## Chlorocebus sabaeus TSPAN9, Tetraspanin

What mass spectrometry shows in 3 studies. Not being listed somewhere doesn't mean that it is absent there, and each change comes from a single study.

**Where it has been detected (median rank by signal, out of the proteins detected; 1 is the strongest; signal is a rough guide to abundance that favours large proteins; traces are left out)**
  Vero E6 cells [rank 2500 of 5100 (2 studies, 1900 to 3200)]
  Vero E6 cells (Chlorocebus sabaeus with Severe acute respiratory syndrome coronavirus 2) [rank 3200 of 6100 (1 study)]
  COS-7 cells [rank 5100 of 7900 (1 study)]